**IGSF3 (Immunoglobulin superfamily member 3) in Homo sapiens (entries 1 to 186 of 373)**

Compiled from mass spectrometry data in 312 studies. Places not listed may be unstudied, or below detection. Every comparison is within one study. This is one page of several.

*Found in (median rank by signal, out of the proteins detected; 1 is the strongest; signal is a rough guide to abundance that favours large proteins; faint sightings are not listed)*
IMR-32 cells [#70 of 3200 (1 study)]
cortical organoids [#340 of 4900 (3 studies, 340 to 910)]
OVCAR-8 cells [#670 of 6000 (1 study)]
COR-L24 cells [#1000 of 8500 (1 study)]
iPSC-derived neural cells [#1100 of 8300 (1 study)]
cerebellar white matter [#420 of 890 (1 study)]
K029A cells [#1200 of 6600 (1 study)]
WM239A cells [#1300 of 7200 (1 study)]
brain organoids (Homo sapiens with Oropouche virus) [#1100 of 5200 (1 study)]
subplate [#450 of 830 (1 study)]
striatum [#490 of 840 (1 study)]
cerebellar cortex [#500 of 790 (1 study)]
T-REx-293 cells [#1700 of 8900 (1 study)]
induced neurons [#1500 of 5900 (5 studies, 940 to 2800)]
KYSE-270 cells [#1900 of 8300 (1 study)]
induced hepatocytes [#1600 of 5900 (1 study)]
NCI-H1568 cells [#1800 of 7200 (1 study)]
BT-20 cells [#1900 of 8100 (1 study)]
N/TERT-1 keratinocytes [#1800 of 6900 (1 study)]
cerebral organoids [#1700 of 6500 (6 studies, 1100 to 3000)]
KCNR cells [#2000 of 8700 (1 study)]
cerebral cortex [#1300 of 3200 (2 studies, 510 to 2000)]
iPSC-derived neurons [#1900 of 6900 (5 studies, 800 to 2400)]
MCF7 and T47D cells [#2000 of 7400 (1 study)]
pluripotent stem cell-derived neurons [#1500 of 4100 (1 study)]
MCF-7 cells [#1900 of 5900 (23 studies, middle half 1500 to 2800)]
proximal tubular epithelial cells [#2000 of 6400 (1 study)]
D283 Med cells [#2500 of 9600 (1 study)]
BeWo b30 cells [#1600 of 4000 (1 study)]
NBL-S cells [#1600 of 3900 (1 study)]
organotypic epidermis [#2100 of 6700 (1 study)]
SK-MEL-239 cells [#1800 of 4700 (1 study)]
iPSC-derived cortical neurons [#2000 of 5500 (2 studies, 920 to 3000)]
keratinocytes [#1800 of 4300 (3 studies, 1700 to 2200)]
epidermis [#1400 of 2400 (2 studies)]
MEL202 R625G-DEG cells [#2500 of 7900 (1 study)]
iPSC-derived neuronal cells [#2600 of 7600 (1 study)]
iPSC-derived cardioids [#2000 of 4600 (1 study)]
anterior lens capsule [#2200 of 5500 (1 study)]
U251 cells [#2200 of 5400 (3 studies, 1400 to 3800)]
medulloblastoma [#2700 of 8200 (1 study)]
medulloblastoma tumor [#2800 of 8300 (1 study)]
MDA-MB-435 cells [#1400 of 2000 (1 study)]
midbrain organoids [#2100 of 4400 (2 studies, 880 to 3300)]
HBLAK cells [#1600 of 2400 (1 study)]
UPMD2 cells [#1800 of 3200 (1 study)]
A549 cells (Homo sapiens with Simian adenovirus Y25 with Severe acute respiratory syndrome coronavirus 2) [#2600 of 6400 (1 study)]
hepatocyte-like cells [#1900 of 3300 (1 study)]
Mast97 cells [#3100 of 8700 (1 study)]
iPSC-derived astrocytes [#2600 of 6100 (2 studies, 1600 to 3600)]
hepatic progenitor cells [#2000 of 3400 (1 study)]
iPSC-derived dopaminergic neurons [#3200 of 8800 (1 study)]
bronchial epithelial cells [#2500 of 5500 (1 study)]
iPSC-derived astrocytes (Homo sapiens with JC polyomavirus) [#3000 of 7600 (1 study)]
MAST109 cells [#3200 of 8700 (1 study)]
skin [#2500 of 5300 (2 studies, 1400 to 3600)]
melanoma [#3000 of 7300 (1 study)]
HaCaT cells (Homo sapiens with Human alphaherpesvirus 1) [#2600 of 5800 (1 study)]
hippocampal graft (Homo sapiens with Mus musculus) [#3000 of 7600 (1 study)]
SH-SY5Y cells [#3000 of 7500 (12 studies, middle half 2600 to 3700)]
SK-N-BE(2) cells [#2800 of 6600 (2 studies, 2200 to 3400)]
A431 cells [#3200 of 8000 (2 studies, 2700 to 3600)]
telencephalic organoids [#2700 of 5900 (1 study)]
pancreatic duct-like organoids [#2300 of 4200 (1 study)]
A549-ACE2 cells [#2900 of 6300 (1 study)]
A549 cells (Homo sapiens with Influenza A virus) [#3400 of 8800 (2 studies, 2600 to 4300)]
NCI-H660 cells [#3500 of 9500 (1 study)]
colon organoids [#3200 of 7500 (1 study)]
iPSC-derived retinal pigment epithelium [#3200 of 7600 (1 study)]
foreskin fibroblasts [#3500 of 8800 (1 study)]
A549-ACE2 cells (Homo sapiens with Severe acute respiratory syndrome coronavirus 2) [#3000 of 6300 (1 study)]
hESC-derived organoids [#3200 of 7200 (1 study)]
HaCaT cells [#3400 of 8400 (3 studies, 2700 to 4400)]
limbal epithelial stem cells [#2400 of 4100 (1 study)]
451Lu cells [#2400 of 4000 (1 study)]
cultured cancer cells [#3500 of 8300 (1 study)]
placenta barrier model [#3200 of 7000 (1 study)]
GAMG cells [#3200 of 7000 (2 studies, 1600 to 4900)]
A549 cells [#3300 of 7300 (17 studies, middle half 2700 to 3800)]
NB1 cells [#3600 of 8300 (2 studies, 2600 to 4500)]
LM3 cells [#2900 of 5300 (1 study)]
MDA-MB-468 cells [#3200 of 6700 (3 studies, 2900 to 3400)]
bronchial epithelial cells (Homo sapiens with Severe acute respiratory syndrome-related coronavirus) [#3000 of 5400 (1 study)]
colon goblet cells [#3300 of 6800 (1 study)]
craniopharyngioma [#2400 of 3600 (1 study)]
bronchial epithelial cells (Homo sapiens with Severe acute respiratory syndrome coronavirus 2) [#3000 of 5400 (1 study)]
PEO1 cells [#3300 of 6300 (1 study)]
SK-BR-3 cells [#3100 of 5700 (2 studies, 2700 to 3500)]
BT-474 cells [#3700 of 7700 (2 studies, 3100 to 4300)]
kidney [#3300 of 6400 (1 study)]
prefrontal cortex [#3900 of 8500 (1 study)]
SEM cells [#3800 of 8100 (1 study)]
head and neck squamous cell carcinoma tumor [#4100 of 9200 (1 study)]
skin organoid epidermis [#3600 of 7100 (1 study)]
LPS141 cells [#3500 of 6600 (1 study)]
kidney tubular epithelial cells [#4200 of 9200 (1 study)]
urothelial cells [#3800 of 7500 (1 study)]
Caco-2 cells [#3500 of 6300 (2 studies, 2600 to 4400)]
NCI-H292 cells [#3400 of 6000 (1 study)]
urothelial cells (Homo sapiens with BK polyomavirus) [#3800 of 7500 (1 study)]
OE33 cells [#3300 of 5500 (1 study)]
U2OS cells [#4000 of 8000 (5 studies, 2000 to 5300)]
transplanted colon organoids [#3100 of 4700 (1 study)]
esophagus [#3500 of 5900 (2 studies, 3000 to 4000)]
mammary xenograft tumor (Homo sapiens with Mus musculus) [#4100 of 8100 (1 study)]
HAP1 cells [#4200 of 8600 (3 studies, 3600 to 6100)]
T47D cells [#3600 of 6200 (2 studies, 3100 to 4100)]
iPSC-derived midbrain dopaminergic neurons [#3800 of 6800 (2 studies, 3600 to 4100)]
ARPE-19 cells [#4200 of 8300 (1 study)]
A549 cells (Homo sapiens with Influenza B virus) [#3400 of 5300 (1 study)]
NT2-D1 cells [#3300 of 5000 (1 study)]
neurons [#3600 of 5800 (1 study)]
SK-MEL-28 cells [#4900 of 11000 (1 study)]
SCaBER cells [#3500 of 5400 (1 study)]
BE(2)-C cells [#4100 of 7400 (1 study)]
SK-MEL-2 cells [#4300 of 8000 (1 study)]
Flp-In T-REx 293 cells [#4400 of 8300 (1 study)]
Huh7 cells [#4000 of 6800 (6 studies, 2700 to 4800)]
QBI-293 cells [#4000 of 7000 (1 study)]
double-positive cells [#3700 of 5800 (1 study)]
Huh7 cells (Homo sapiens with SARS coronavirus) [#3900 of 6500 (1 study)]
embryonic stem cells [#4700 of 9000 (3 studies, 3800 to 5800)]
induced pluripotent stem cells [#4400 of 7800 (6 studies, 3400 to 5300)]
trophectoderm-like cells [#4600 of 8600 (1 study)]
HEK293 cells [#4500 of 8200 (7 studies, 3100 to 5300)]
cardiac organoids [#4100 of 6600 (1 study)]
HEK293T cells [#4400 of 7600 (11 studies, middle half 4000 to 5500)]
iPSC-derived cardiomyocytes [#5300 of 11000 (1 study)]
pancreas [#4000 of 6200 (1 study)]
Calu-3 cells [#4300 of 7400 (1 study)]
SUM159PT cells [#3800 of 5600 (1 study)]
MCF10A cells [#4400 of 7400 (3 studies, 3800 to 6100)]
Caco-2 cells (Homo sapiens with Severe acute respiratory syndrome coronavirus 2) [#4400 of 7400 (1 study)]
A549 cells (Homo sapiens with Human adenovirus C serotype 5) [#3800 of 5600 (1 study)]
Calu-3 cells (Homo sapiens with Severe acute respiratory syndrome coronavirus 2) [#4400 of 7400 (1 study)]
choroid plexus organoids [#4100 of 6300 (1 study)]
1321N1 cells [#5500 of 11000 (1 study)]
K562 cells [#4600 of 7700 (5 studies, 3600 to 5400)]
renal proximal tubular epithelial cells [#4600 of 7500 (1 study)]
lentoid bodies [#5000 of 8700 (1 study)]
renal proximal tubular epithelial cells (Homo sapiens with BK polyomavirus) [#4700 of 7500 (1 study)]
MelJuSo cells [#4500 of 6700 (1 study)]
OECM-1 cells [#4500 of 6700 (1 study)]
retinal pigment epithelium [#4700 of 7100 (1 study)]
MDA-MB-231 cells [#5000 of 8000 (2 studies, 4600 to 5400)]
A549-hACE2 cells (Homo sapiens with Severe acute respiratory syndrome coronavirus 2) [#4600 of 6700 (1 study)]
embryoid bodies [#4800 of 7200 (1 study)]
MD55A3 cells [#4900 of 7700 (1 study)]
breast tumor [#4600 of 6700 (1 study)]
A549-hACE2 cells [#4700 of 6700 (1 study)]
OVCAR-3 cells [#5300 of 8700 (2 studies, 3800 to 6800)]
Ishikawa cells [#4700 of 6800 (1 study)]
HT-29 cells [#5300 of 8300 (4 studies, 2200 to 5800)]
glioblastoma cells [#5000 of 7200 (1 study)]
LM2 cells [#5100 of 7400 (1 study)]
HCT116 cells [#5300 of 7800 (9 studies, middle half 4300 to 5400)]
A375 cells [#5700 of 9000 (1 study)]
HT-1080 cells [#5500 of 8200 (1 study)]
NALM-6 cells [#5600 of 8100 (1 study)]
SK-MEL-147 cells [#5600 of 8000 (1 study)]
LNCaP cells [#5900 of 8800 (1 study)]
LS180 cells [#6700 of 11000 (1 study)]

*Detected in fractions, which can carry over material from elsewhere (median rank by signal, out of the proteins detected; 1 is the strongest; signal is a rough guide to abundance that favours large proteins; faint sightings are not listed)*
HaCaT cells, cell surface [#22 of 1100 (1 study)]
REH cells, cell surface [#72 of 2300 (1 study)]
PANC-1 cells, cell surface [#67 of 1400 (1 study)]
SEM cells, cell surface [#100 of 2400 (1 study)]
N/TERT keratinocytes, cell surface [#110 of 2800 (1 study)]
MCF7 cells, extracellular vesicles [#100 of 1500 (4 studies, 37 to 170)]
MIA PaCa-2 cells, cell surface [#130 of 1300 (1 study)]
fetal cortex cerebroids, insoluble extracellular matrix fraction [#180 of 2500 (1 study)]
EBV B lymphoblastoid cells, cell surface [#200 of 2700 (1 study)]
metastatic melanoma tissue, extracellular vesicles [#300 of 6000 (1 study)]
kidney organoids, cell surface [#72 of 350 (1 study)]
colorectal cancer organoids, culture medium [#250 of 3700 (1 study)]
HEK293T cells, extracellular vesicles [#210 of 2300 (4 studies, 140 to 250)]
LAPC-4 cells, extracellular vesicles [#330 of 5600 (1 study)]
T128 cells, cell surface [#230 of 2800 (1 study)]
IGR37 cells, insoluble secretome fraction [#92 of 420 (1 study)]
iPSC-derived astrocytes, extracellular vesicles (Homo sapiens with JC polyomavirus) [#280 of 3600 (1 study)]
SH-SY5Y cells, cell surface [#240 of 2300 (1 study)]
A3.01 cells, extracellular vesicles [#140 of 770 (1 study)]
iPSC-derived astrocytes, extracellular vesicles [#300 of 3600 (1 study)]
MCF10A cells, extracellular vesicles [#180 of 1000 (1 study)]
glioma cells, extracellular vesicles [#180 of 980 (1 study)]
BxPC-3 cells, extracellular vesicles (Homo sapiens with Rattus norvegicus) [#180 of 960 (1 study)]
SH-SY5Y cells, mitochondria [#380 of 3000 (1 study)]